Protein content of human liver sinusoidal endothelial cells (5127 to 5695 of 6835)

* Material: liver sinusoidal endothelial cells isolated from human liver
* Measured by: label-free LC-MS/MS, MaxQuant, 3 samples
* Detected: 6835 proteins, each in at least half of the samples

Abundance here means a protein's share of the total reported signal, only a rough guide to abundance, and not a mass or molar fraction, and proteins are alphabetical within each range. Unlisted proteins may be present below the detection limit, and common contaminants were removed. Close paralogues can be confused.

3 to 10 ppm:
gene,description
ABCD4,Lysosomal cobalamin transporter ABCD4
ABCG2,Broad substrate specificity ATP-binding cassette transporter ABCG2
ABL2,Tyrosine-protein kinase ABL2
ADA,Adenosine deaminase
ADGRE5,Adhesion G protein-coupled receptor E5
ADGRL2,Adhesion G protein-coupled receptor L2
AEBP1,Adipocyte enhancer-binding protein 1
AGO1,Protein argonaute-1
AGPAT1,1-acyl-sn-glycerol-3-phosphate acyltransferase alpha
AHR,Aryl hydrocarbon receptor
AIFM2,Ferroptosis suppressor protein 1
AKR1C2,Aldo-keto reductase family 1 member C2
AKTIP,AKT-interacting protein
ALAS1,"5-aminolevulinate synthase, non-specific, mitochondrial"
ALG13,UDP-N-acetylglucosamine transferase subunit ALG13
ALKBH4,Alpha-ketoglutarate-dependent dioxygenase alkB homolog 4
AMPD3,AMP deaminase 3
ANKHD1,Ankyrin repeat and KH domain-containing protein 1
AP1S1,AP-1 complex subunit sigma-1A
AP4B1,AP-4 complex subunit beta-1
AP4E1,AP-4 complex subunit epsilon-1
AP5B1,AP-5 complex subunit beta-1
AP5S1,AP-5 complex subunit sigma-1
APAF1,Apoptotic protease-activating factor 1
APOBEC3G,DNA dC->dU-editing enzyme APOBEC-3G
APOO,MICOS complex subunit MIC26
ARHGAP12,Rho GTPase-activating protein 12
ARHGAP24,Rho GTPase-activating protein 24
ARID1B,AT-rich interactive domain-containing protein 1B
ARL2BP,ADP-ribosylation factor-like protein 2-binding protein
ARL6IP6,ADP-ribosylation factor-like protein 6-interacting protein 6
ARMC5,Armadillo repeat-containing protein 5
ARNT,Aryl hydrocarbon receptor nuclear translocator
ARSD,Arylsulfatase D
ASDURF,ASNSD1 upstream open reading frame protein
ATE1,Arginyl-tRNA--protein transferase 1
ATF6,Cyclic AMP-dependent transcription factor ATF-6 alpha
ATG5,Autophagy protein 5
ATL1,Atlastin-1
ATN1,Atrophin-1
ATP13A3,Polyamine-transporting ATPase 13A3
ATP6V0B,V-type proton ATPase 21 kDa proteolipid subunit c''
B4GALT3,"Beta-1,4-galactosyltransferase 3"
BABAM1,BRISC and BRCA1-A complex member 1
BACE2,Beta-secretase 2
BAK1,Bcl-2 homologous antagonist/killer
BAZ2A,Bromodomain adjacent to zinc finger domain protein 2A
BCL2L12,Bcl-2-like protein 12
BCL9L,B-cell CLL/lymphoma 9-like protein
BLOC1S1,Biogenesis of lysosome-related organelles complex 1 subunit 1
BOK,Bcl-2-related ovarian killer protein
BRD1,Bromodomain-containing protein 1
BRD3,Bromodomain-containing protein 3
BRPF1,Peregrin
BTN2A1,Butyrophilin subfamily 2 member A1
C1GALT1C1,C1GALT1-specific chaperone 1
C1orf122,Uncharacterized protein C1orf122
C1QB,Complement C1q subcomponent subunit B
C2CD2L,Phospholipid transfer protein C2CD2L
C2orf49,Ashwin
C6orf120,UPF0669 protein C6orf120
C6orf47,Uncharacterized protein C6orf47
C8orf58,Uncharacterized protein C8orf58
CAAP1,Caspase activity and apoptosis inhibitor 1
CABLES1,CDK5 and ABL1 enzyme substrate 1
CALCOCO1,Calcium-binding and coiled-coil domain-containing protein 1
CAMK1,Calcium/calmodulin-dependent protein kinase type 1
CAMK2G,Calcium/calmodulin-dependent protein kinase type II subunit gamma
CAPN15,Calpain-15
CAPN7,Calpain-7
CASC3,Protein CASC3
CASP8,Caspase-8
CBLL1,E3 ubiquitin-protein ligase Hakai
CBS,Cystathionine beta-synthase
CCDC127,Coiled-coil domain-containing protein 127
CCDC134,Coiled-coil domain-containing protein 134
CCDC43,Coiled-coil domain-containing protein 43
CCND1,G1/S-specific cyclin-D1
CD109,CD109 antigen
CD248,Endosialin
CD274,Programmed cell death 1 ligand 1
CD4,T-cell surface glycoprotein CD4
CD58,Lymphocyte function-associated antigen 3
CDC20,Cell division cycle protein 20 homolog
CDC42EP2,Cdc42 effector protein 2
CDC42EP4,Cdc42 effector protein 4
CDH2,Cadherin-2
CDR2L,Cerebellar degeneration-related protein 2-like
CEBPB,CCAAT/enhancer-binding protein beta
CEP131,Centrosomal protein of 131 kDa
CEP192,Centrosomal protein of 192 kDa
CEP250,Centrosome-associated protein CEP250
CEP41,Centrosomal protein of 41 kDa
CETN2,Centrin-2
CHAC2,Glutathione-specific gamma-glutamylcyclotransferase 2
CHAF1A,Chromatin assembly factor 1 subunit A
CHCHD5,Coiled-coil-helix-coiled-coil-helix domain-containing protein 5
CHPT1,Cholinephosphotransferase 1
CIAO3,Cytosolic iron-sulfur assembly component 3
CISD3,"CDGSH iron-sulfur domain-containing protein 3, mitochondrial"
CIZ1,Cip1-interacting zinc finger protein
CKS1B,Cyclin-dependent kinases regulatory subunit 1
CMTR1,Cap-specific mRNA (nucleoside-2'-O-)-methyltransferase 1
CNEP1R1,Nuclear envelope phosphatase-regulatory subunit 1
CNNM3,Metal transporter CNNM3
COA7,Cytochrome c oxidase assembly factor 7
COL13A1,Collagen alpha-1(XIII) chain
COL16A1,Collagen alpha-1(XVI) chain
COMMD6,COMM domain-containing protein 6
COPZ2,Coatomer subunit zeta-2
COQ5,"2-methoxy-6-polyprenyl-1,4-benzoquinol methylase, mitochondrial"
CORO2B,Coronin-2B
CRABP2,Cellular retinoic acid-binding protein 2
CRTC1,CREB-regulated transcription coactivator 1
CRTC3,CREB-regulated transcription coactivator 3
CSNK1E,Casein kinase I isoform epsilon
CTNS,Cystinosin
CTPS2,CTP synthase 2
CUTC,Copper homeostasis protein cutC homolog
DALRD3,DALR anticodon-binding domain-containing protein 3
DCAF1,DDB1- and CUL4-associated factor 1
DCAF5,DDB1- and CUL4-associated factor 5
DCAF6,DDB1- and CUL4-associated factor 6
DCUN1D5,DCN1-like protein 5
DDX31,ATP-dependent DNA helicase DDX31
DDX55,ATP-dependent RNA helicase DDX55
DDX60,Probable ATP-dependent RNA helicase DDX60
DENND11,DENN domain-containing protein 11
DENND4A,C-myc promoter-binding protein
DGKZ,Diacylglycerol kinase zeta
DHRS3,Short-chain dehydrogenase/reductase 3
DICER1,Endoribonuclease Dicer
DLC1,Rho GTPase-activating protein 7
DMXL1,DmX-like protein 1
DNAH9,Dynein axonemal heavy chain 9
DNAJC17,DnaJ homolog subfamily C member 17
DNAJC21,DnaJ homolog subfamily C member 21
DNAJC30,"DnaJ homolog subfamily C member 30, mitochondrial"
DNASE2,Deoxyribonuclease-2-alpha
DOCK10,Dedicator of cytokinesis protein 10
DOP1B,Protein DOP1B
DPY19L4,Probable C-mannosyltransferase DPY19L4
DUSP3,Dual specificity protein phosphatase 3
DVL2,Segment polarity protein dishevelled homolog DVL-2
E2F4,Transcription factor E2F4
EDEM2,ER degradation-enhancing alpha-mannosidase-like protein 2
EHBP1L1,EH domain-binding protein 1-like protein 1
EIF4E3,Eukaryotic translation initiation factor 4E type 3
EIF4ENIF1,Eukaryotic translation initiation factor 4E transporter
ELF1,ETS-related transcription factor Elf-1
EMC6,ER membrane protein complex subunit 6
EMCN,Endomucin
ENGASE,Cytosolic endo-beta-N-acetylglucosaminidase
ENTPD4,Ectonucleoside triphosphate diphosphohydrolase 4
ENTPD6,Ectonucleoside triphosphate diphosphohydrolase 6
EPB41L1,Band 4.1-like protein 1
EPDR1,Mammalian ependymin-related protein 1
ERAL1,"GTPase Era, mitochondrial"
ERCC5,DNA excision repair protein ERCC-5
ERCC6L,DNA excision repair protein ERCC-6-like
EVA1B,Protein eva-1 homolog B
FAM120C,Constitutive coactivator of PPAR-gamma-like protein 2
FANCD2,Fanconi anemia group D2 protein
FAS,Tumor necrosis factor receptor superfamily member 6
FBXL12,F-box/LRR-repeat protein 12
FBXL6,F-box/LRR-repeat protein 6
FBXO3,F-box only protein 3
FBXO30,F-box only protein 30
FCGR2A/FCGR2C,Low affinity immunoglobulin gamma Fc region receptor II-a
FCHSD2,F-BAR and double SH3 domains protein 2
FER,Tyrosine-protein kinase Fer
FES,Tyrosine-protein kinase Fes/Fps
FGD4,"FYVE, RhoGEF and PH domain-containing protein 4"
FGF2,Fibroblast growth factor 2
FKBP14,Peptidyl-prolyl cis-trans isomerase FKBP14
FLI1,Friend leukemia integration 1 transcription factor
FN3K,Fructosamine-3-kinase
GALC,Galactocerebrosidase
GALNT15,Polypeptide N-acetylgalactosaminyltransferase 15
GALNT6,Polypeptide N-acetylgalactosaminyltransferase 6
GASK1B,Golgi-associated kinase 1B
GCSH,"Glycine cleavage system H protein, mitochondrial"
GFER,FAD-linked sulfhydryl oxidase ALR
GGACT,Gamma-glutamylaminecyclotransferase
GGPS1,Geranylgeranyl pyrophosphate synthase
GGT7,Glutathione hydrolase 7
GINS4,DNA replication complex GINS protein SLD5
GK/GK3,Glycerol kinase
GLE1,mRNA export factor GLE1
GMIP,GEM-interacting protein
GNAI1,Guanine nucleotide-binding protein G(i) subunit alpha-1
GNPDA2,Glucosamine-6-phosphate deaminase 2
GOLGA1,Golgin subfamily A member 1
GPALPP1,GPALPP motifs-containing protein 1
GPATCH11,G patch domain-containing protein 11
GPATCH4,G patch domain-containing protein 4
GPN1,GPN-loop GTPase 1
GPRC5A,Retinoic acid-induced protein 3
GTF2A1,Transcription initiation factor IIA subunit 1
HABP2,Factor VII-activating protease
HAX1,HCLS1-associated protein X-1
HDAC3,Histone deacetylase 3
HDDC2,5'-deoxynucleotidase HDDC2
HGF,Hepatocyte growth factor
HINT3,Adenosine 5'-monophosphoramidase HINT3
HIRA,Protein HIRA
HLA-DMB,"HLA class II histocompatibility antigen, DM beta chain"
HMGCR,3-hydroxy-3-methylglutaryl-coenzyme A reductase
HSDL1,Inactive hydroxysteroid dehydrogenase-like protein 1
HSF1,Heat shock factor protein 1
HTRA1,Serine protease HTRA1
HUS1,Checkpoint protein HUS1
ID3,DNA-binding protein inhibitor ID-3
IFI27,"Interferon alpha-inducible protein 27, mitochondrial"
IFT27,Intraflagellar transport protein 27 homolog
IL3RA,Interleukin-3 receptor subunit alpha
IMPACT,Protein IMPACT
INPP5F,Phosphatidylinositide phosphatase SAC2
INTS14,Integrator complex subunit 14
ISG20,Interferon-stimulated gene 20 kDa protein
ITPR1,"Inositol 1,4,5-trisphosphate-gated calcium channel ITPR1"
JUN,Transcription factor Jun
JUND,Transcription factor JunD
KANK1,KN motif and ankyrin repeat domain-containing protein 1
KAT7,Histone acetyltransferase KAT7
KBTBD2,Kelch repeat and BTB domain-containing protein 2
KCTD21,BTB/POZ domain-containing protein KCTD21
KCTD3,BTB/POZ domain-containing protein KCTD3
KHDRBS3,"KH domain-containing, RNA-binding, signal transduction-associated protein 3"
KIAA1143,Uncharacterized protein KIAA1143
KIF2C,Kinesin-like protein KIF2C
KIF3A,Kinesin-like protein KIF3A
KLC4,Kinesin light chain 4
KLHL4,Kelch-like protein 4
KRIT1,Krev interaction trapped protein 1
LDB2,LIM domain-binding protein 2
LENG1,Leukocyte receptor cluster member 1
LENG8,Leukocyte receptor cluster member 8
LIG4,DNA ligase 4
LIMD1,LIM domain-containing protein 1
LMCD1,LIM and cysteine-rich domains protein 1
LPGAT1,Acyl-CoA:lysophosphatidylglycerol acyltransferase 1
LPIN1,Phosphatidate phosphatase LPIN1
LRCH3,DISP complex protein LRCH3
LRRC8D,Volume-regulated anion channel subunit LRRC8D
LSM14B,Protein LSM14 homolog B
LTBP1,Latent-transforming growth factor beta-binding protein 1
LZTR1,Leucine-zipper-like transcriptional regulator 1
LZTS2,Leucine zipper putative tumor suppressor 2
MAN1C1,"Mannosyl-oligosaccharide 1,2-alpha-mannosidase IC"
MANEA,"Glycoprotein endo-alpha-1,2-mannosidase"
MAP2K7,Dual specificity mitogen-activated protein kinase kinase 7
MAP3K7,Mitogen-activated protein kinase kinase kinase 7
MARCHF6,E3 ubiquitin-protein ligase MARCHF6
MAST4,Microtubule-associated serine/threonine-protein kinase 4
MBD3,Methyl-CpG-binding domain protein 3
MCUB,"Calcium uniporter regulatory subunit MCUb, mitochondrial"
MEAF6,Chromatin modification-related protein MEAF6
MED18,Mediator of RNA polymerase II transcription subunit 18
MED20,Mediator of RNA polymerase II transcription subunit 20
MEGF8,Multiple epidermal growth factor-like domains protein 8
METTL14,N(6)-adenosine-methyltransferase non-catalytic subunit METTL14
METTL16,RNA N(6)-adenosine-methyltransferase METTL16
METTL2B/METTL2A,tRNA N(3)-cytidine methyltransferase METTL2B
MGME1,Mitochondrial genome maintenance exonuclease 1
MIB2,E3 ubiquitin-protein ligase MIB2
MID1,E3 ubiquitin-protein ligase Midline-1
MIDEAS,Mitotic deacetylase-associated SANT domain protein
MIS12,Protein MIS12 homolog
MLF2,Myeloid leukemia factor 2
MLLT1,Protein ENL
MLST8,Target of rapamycin complex subunit LST8
MLX,Max-like protein X
MMRN2,Multimerin-2
MOCS2,Molybdopterin synthase catalytic subunit
MOCS3,Adenylyltransferase and sulfurtransferase MOCS3
MPLKIP,M-phase-specific PLK1-interacting protein
MPZL2,Myelin protein zero-like protein 2
MRGBP,MRG/MORF4L-binding protein
MRM2,"rRNA methyltransferase 2, mitochondrial"
MRPL33,Large ribosomal subunit protein bL33m
MRPL58,Large ribosomal subunit protein mL62
MRPS21,Small ribosomal subunit protein bS21m
MSH3,DNA mismatch repair protein Msh3
MSI2,RNA-binding protein Musashi homolog 2
MT-ND3,NADH-ubiquinone oxidoreductase chain 3
MTCL2,Microtubule cross-linking factor 2
MTHFR,Methylenetetrahydrofolate reductase (NADPH)
MTIF2,"Translation initiation factor IF-2, mitochondrial"
MTIF3,"Translation initiation factor IF-3, mitochondrial"
MTMR1,Phosphatidylinositol-3-phosphate phosphatase MTMR1
MTRR,Methionine synthase reductase
MTUS1,Microtubule-associated tumor suppressor 1
MYL6B,Myosin light chain 6B
MYRIP,Rab effector MyRIP
N4BP1,NEDD4-binding protein 1
NAT1,Arylamine N-acetyltransferase 1
NAV3,Neuron navigator 3
NAXD,ATP-dependent (S)-NAD(P)H-hydrate dehydratase
NBEAL1,Neurobeachin-like protein 1
NCBP2AS2,Protein NCBP2AS2
NCCRP1,F-box only protein 50
NCOA2,Nuclear receptor coactivator 2
NCOA3,Nuclear receptor coactivator 3
NDN,Necdin
NDOR1,NADPH-dependent diflavin oxidoreductase 1
NELFCD,Negative elongation factor C/D
NFXL1,NF-X1-type zinc finger protein NFXL1
NKAP,NF-kappa-B-activating protein
NKIRAS2,NF-kappa-B inhibitor-interacting Ras-like protein 2
NMNAT1,Nicotinamide/nicotinic acid mononucleotide adenylyltransferase 1
NOL3,Nucleolar protein 3
NPRL3,GATOR1 complex protein NPRL3
NRBP2,Nuclear receptor-binding protein 2
NRGN,Neurogranin
NSUN4,5-cytosine rRNA methyltransferase NSUN4
NT5C3A,Cytosolic 5'-nucleotidase 3A
NTN4,Netrin-4
NUBPL,Iron-sulfur cluster transfer protein NUBPL
NUDT8,Mitochondrial coenzyme A diphosphatase NUDT8
NUP43,Nucleoporin Nup43
NXT1,NTF2-related export protein 1
ORC5,Origin recognition complex subunit 5
OSBPL10,Oxysterol-binding protein-related protein 10
OTULIN,Ubiquitin thioesterase otulin
P4HA3,Prolyl 4-hydroxylase subunit alpha-3
PABIR1,PPP2R1A-PPP2R2A-interacting phosphatase regulator 1
PAK4,Serine/threonine-protein kinase PAK 4
PAM,Peptidyl-glycine alpha-amidating monooxygenase
PARL,"Presenilin-associated rhomboid-like protein, mitochondrial"
PAXBP1,PAX3- and PAX7-binding protein 1
PCDH12,Protocadherin-12
PCDHGC3,Protocadherin gamma-C3
PCIF1,mRNA (2'-O-methyladenosine-N(6)-)-methyltransferase
PCLAF,PCNA-associated factor
PCNT,Pericentrin
PDCD2L,Programmed cell death protein 2-like
PDE5A,"cGMP-specific 3',5'-cyclic phosphodiesterase"
PEDS1,Plasmanylethanolamine desaturase 1
PEX6,Peroxisomal ATPase PEX6
PGGHG,Protein-glucosylgalactosylhydroxylysine glucosidase
PHF14,PHD finger protein 14
PIGB,"GPI alpha-1,2-mannosyltransferase 3"
PIKFYVE,1-phosphatidylinositol 3-phosphate 5-kinase
PITPNM1,Membrane-associated phosphatidylinositol transfer protein 1
PITPNM2,Membrane-associated phosphatidylinositol transfer protein 2
PJA2,E3 ubiquitin-protein ligase Praja-2
PLA2G4C,Cytosolic phospholipase A2 gamma
PLEKHA5,Pleckstrin homology domain-containing family A member 5
PLEKHG2,Pleckstrin homology domain-containing family G member 2
PLEKHJ1,Pleckstrin homology domain-containing family J member 1
PLK1,Serine/threonine-protein kinase PLK1
PLXDC2,Plexin domain-containing protein 2
PLXNA1,Plexin-A1
POGLUT1,Protein O-glucosyltransferase 1
POLA2,DNA polymerase alpha subunit B
POLE,DNA polymerase epsilon catalytic subunit A
POLR2J2/POLR2J/POLR2J3,DNA-directed RNA polymerase II subunit RPB11-b1
POLR3E,DNA-directed RNA polymerase III subunit RPC5
POMP,Proteasome maturation protein
POP4,Ribonuclease P protein subunit p29
PPP2R5B,Serine/threonine-protein phosphatase 2A 56 kDa regulatory subunit beta isoform
PPT2,Lysosomal thioesterase PPT2
PRIM1,DNA primase small subunit
PRMT6,Protein arginine N-methyltransferase 6
PRORP,Mitochondrial ribonuclease P catalytic subunit
PROS1,Vitamin K-dependent protein S
PRTFDC1,Phosphoribosyltransferase domain-containing protein 1
PRXL2C,Peroxiredoxin-like 2C
PSEN1,Presenilin-1
PTPN2,Tyrosine-protein phosphatase non-receptor type 2
PUS3,tRNA pseudouridine(38/39) synthase
PXK,PX domain-containing protein kinase-like protein
RAB33B,Ras-related protein Rab-33B
RAB3A,Ras-related protein Rab-3A
RABGEF1,Rab5 GDP/GTP exchange factor
RACGAP1,Rac GTPase-activating protein 1
RAPGEF1,Rap guanine nucleotide exchange factor 1
RASGRP3,Ras guanyl-releasing protein 3
RBL2,Retinoblastoma-like protein 2
RBM45,RNA-binding protein 45
RBM7,RNA-binding protein 7
RBMS3,"RNA-binding motif, single-stranded-interacting protein 3"
RBPMS,RNA-binding protein with multiple splicing
RCC1L,RCC1-like G exchanging factor-like protein
REXO4,RNA exonuclease 4
RFX5,DNA-binding protein RFX5
RGS12,Regulator of G-protein signaling 12
RGS19,Regulator of G-protein signaling 19
RHBDD3,Rhomboid domain-containing protein 3
RHBDF1,Inactive rhomboid protein 1
RHOJ,Rho-related GTP-binding protein RhoJ
RIOK2,Serine/threonine-protein kinase RIO2
RMND5A,E3 ubiquitin-protein transferase RMND5A
RNASEH1,Ribonuclease H1
RNASET2,Ribonuclease T2
RNF11,RING finger protein 11
RNF126,E3 ubiquitin-protein ligase RNF126
RNF2,E3 ubiquitin-protein ligase RING2
RNF25,E3 ubiquitin-protein ligase RNF25
RNFT1,E3 ubiquitin-protein ligase RNFT1
RPL26L1,Ribosomal protein uL24-like
RPP14,Ribonuclease P protein subunit p14
RPP25L,Ribonuclease P protein subunit p25-like protein
RPS10-NUDT3,Small ribosomal subunit protein eS10
RXRA,Retinoic acid receptor RXR-alpha
SAAL1,Protein SAAL1
SACS,Sacsin
SAMD1,Sterile alpha motif domain-containing protein 1
SAMD4B,Protein Smaug homolog 2
SAP30,Histone deacetylase complex subunit SAP30
SDCCAG8,Serologically defined colon cancer antigen 8
SDE2,Splicing regulator SDE2
SERINC3,Serine incorporator 3
SETD7,Histone-lysine N-methyltransferase SETD7
SH2B1,SH2B adapter protein 1
SH3BP1,SH3 domain-binding protein 1
SH3GLB2,Endophilin-B2
SHCBP1,SHC SH2 domain-binding protein 1
SHROOM1,Protein Shroom1
SIDT2,SID1 transmembrane family member 2
SIN3B,Paired amphipathic helix protein Sin3b
SIRT3,"NAD-dependent protein deacetylase sirtuin-3, mitochondrial"
SLC25A16,Solute carrier family 25 member 16
SLC25A29,Mitochondrial basic amino acids transporter
SLC2A10,"Solute carrier family 2, facilitated glucose transporter member 10"
SLC2A3,"Solute carrier family 2, facilitated glucose transporter member 3"
SLC35A2,UDP-galactose translocator
SLC35A3,UDP-N-acetylglucosamine transporter
SLC38A5,Sodium-coupled neutral amino acid transporter 5
SLC43A2,Large neutral amino acids transporter small subunit 4
SLC7A11,Cystine/glutamate transporter
SLC7A6,Y+L amino acid transporter 2
SLC7A7,Y+L amino acid transporter 1
SLC9A6,Sodium/hydrogen exchanger 6
SLMAP,Sarcolemmal membrane-associated protein
SMAP2,Stromal membrane-associated protein 2
SMG9,Nonsense-mediated mRNA decay factor SMG9
SNX33,Sorting nexin-33
SOS1,Son of sevenless homolog 1
SOWAHC,Ankyrin repeat domain-containing protein SOWAHC
SP110,Sp110 nuclear body protein
SPEN,Msx2-interacting protein
SPNS2,Sphingosine-1-phosphate transporter SPNS2
SPPL2B,Signal peptide peptidase-like 2B
SPRY4,Protein sprouty homolog 4
SRFBP1,Serum response factor-binding protein 1
SRGAP1,SLIT-ROBO Rho GTPase-activating protein 1
SRR,Serine racemase
SRXN1,Sulfiredoxin-1
SS18,Protein SSXT
STK3,Serine/threonine-protein kinase 3
SYDE1,Rho GTPase-activating protein SYDE1
SYF2,Pre-mRNA-splicing factor SYF2
SYNRG,Synergin gamma
SZT2,KICSTOR complex protein SZT2
TBC1D10A,TBC1 domain family member 10A
TBCEL,Tubulin-specific chaperone cofactor E-like protein
TDRD7,Tudor domain-containing protein 7
TEFM,"Transcription elongation factor, mitochondrial"
TERF2,Telomeric repeat-binding factor 2
TIMELESS,Protein timeless homolog
TIMM10B,Mitochondrial import inner membrane translocase subunit Tim10 B
TIMM17B,Mitochondrial import inner membrane translocase subunit Tim17-B
TJAP1,Tight junction-associated protein 1
TLE5,TLE family member 5
TLK2/TLK1,Serine/threonine-protein kinase tousled-like 2
TMEM185B,Transmembrane protein 185B
TMEM50A,Transmembrane protein 50A
TMEM51,Transmembrane protein 51
TMEM62,Transmembrane protein 62
TMEM94,Transmembrane protein 94
TMTC4,Protein O-mannosyl-transferase TMTC4
TNFAIP8L3,Tumor necrosis factor alpha-induced protein 8-like protein 3
TNFSF4,Tumor necrosis factor ligand superfamily member 4
TNRC6B,Trinucleotide repeat-containing gene 6B protein
TONSL,Tonsoku-like protein
TOP3A,DNA topoisomerase 3-alpha
TPCN1,Two pore channel protein 1
TPRKB,EKC/KEOPS complex subunit TPRKB
TRAPPC10,Trafficking protein particle complex subunit 10
TRAPPC2/TRAPPC2B,Trafficking protein particle complex subunit 2
TRAPPC2L,Trafficking protein particle complex subunit 2-like protein
TRIM11,E3 ubiquitin-protein ligase TRIM11
TRIM38,E3 ubiquitin-protein ligase TRIM38
TRIM41,E3 ubiquitin-protein ligase TRIM41
TRMT61B,"tRNA (adenine(58)-N(1))-methyltransferase, mitochondrial"
TRUB1,Pseudouridylate synthase TRUB1
TSC22D1,TSC22 domain family protein 1
TSEN2,tRNA-splicing endonuclease subunit Sen2
TSEN34,tRNA-splicing endonuclease subunit Sen34
TTI1,TELO2-interacting protein 1 homolog
TYSND1,Peroxisomal leader peptide-processing protease
UBE2L6,Ubiquitin/ISG15-conjugating enzyme E2 L6
UBIAD1,UbiA prenyltransferase domain-containing protein 1
UBN1,Ubinuclein-1
UBTD1,Ubiquitin domain-containing protein 1
UEVLD,Ubiquitin-conjugating enzyme E2 variant 3
UGCG,Ceramide glucosyltransferase
UPRT,Uracil phosphoribosyltransferase homolog
UQCC4,Ubiquinol-cytochrome c reductase complex assembly factor 4
URI1,Unconventional prefoldin RPB5 interactor 1
USP11,Ubiquitin carboxyl-terminal hydrolase 11
USP22/USP27X/USP51,Ubiquitin carboxyl-terminal hydrolase 22
USP40,Ubiquitin carboxyl-terminal hydrolase 40
VASN,Vasorin
VWA5A,von Willebrand factor A domain-containing protein 5A
WARS2,"Tryptophan--tRNA ligase, mitochondrial"
WDR45,WD repeat domain phosphoinositide-interacting protein 4
WDR59,GATOR2 complex protein WDR59
WDR91,WD repeat-containing protein 91
WWP1,NEDD4-like E3 ubiquitin-protein ligase WWP1
YPEL5,Protein yippee-like 5
ZCCHC2,Zinc finger CCHC domain-containing protein 2
ZCCHC3,Zinc finger CCHC domain-containing protein 3
ZDHHC18,Palmitoyltransferase ZDHHC18
ZFP36L1,mRNA decay activator protein ZFP36L1
ZFYVE26,Zinc finger FYVE domain-containing protein 26
ZMYM2,Zinc finger MYM-type protein 2
ZNF148,Zinc finger protein 148
ZNF22,Zinc finger protein 22
ZNF451,E3 SUMO-protein ligase ZNF451

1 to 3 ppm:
symbol,description
AGO3,Protein argonaute-3
AMIGO2,Amphoterin-induced protein 2
ANKRD54,Ankyrin repeat domain-containing protein 54
APOC2,Apolipoprotein C-II
ARRB2,Beta-arrestin-2
ASB6,Ankyrin repeat and SOCS box protein 6
ATR,Serine/threonine-protein kinase ATR
AURKA,Aurora kinase A
BPGM,Bisphosphoglycerate mutase
CDKN1A,Cyclin-dependent kinase inhibitor 1
CMTM7,CKLF-like MARVEL transmembrane domain-containing protein 7
CSGALNACT2,Chondroitin sulfate N-acetylgalactosaminyltransferase 2
CSNK1G2,Casein kinase I isoform gamma-2
ENDOG,"Endonuclease G, mitochondrial"
FAM83D,Protein FAM83D
FBXO28,F-box only protein 28
FOXRED1,FAD-dependent oxidoreductase domain-containing protein 1
GATB,"Glutamyl-tRNA(Gln) amidotransferase subunit B, mitochondrial"
GM2A,Ganglioside GM2 activator
GSTZ1,Maleylacetoacetate isomerase
HACD4,Very-long-chain (3R)-3-hydroxyacyl-CoA dehydratase 4
HCFC2,Host cell factor 2
HELLS,Lymphoid-specific helicase
HSPBAP1,HSPB1-associated protein 1
KIFAP3,Kinesin-associated protein 3
MAPKBP1,Mitogen-activated protein kinase-binding protein 1
MEX3B/MEX3C,RNA-binding protein MEX3B
NCOA6,Nuclear receptor coactivator 6
NKTR,NK-tumor recognition protein
NSD2,Histone-lysine N-methyltransferase NSD2
OPA3,Optic atrophy 3 protein
PFKFB3,"6-phosphofructo-2-kinase/fructose-2,6-bisphosphatase 3"
PNKD,Probable thioesterase PNKD
POLR1G,DNA-directed RNA polymerase I subunit RPA34
PSMG4,Proteasome assembly chaperone 4
RGP1,RAB6A-GEF complex partner protein 2
RHOBTB3,Rho-related BTB domain-containing protein 3
SDR39U1,Epimerase family protein SDR39U1
SLC25A33,Solute carrier family 25 member 33
SLC29A3,Equilibrative nucleoside transporter 3
SRSF8,Serine/arginine-rich splicing factor 8
TVP23B/TVP23C,Golgi apparatus membrane protein TVP23 homolog B
UNC13B,Protein unc-13 homolog B
VAV3,Guanine nucleotide exchange factor VAV3
VPS13D,Intermembrane lipid transfer protein VPS13D
WDR20,WD repeat-containing protein 20
ZNF830,Zinc finger protein 830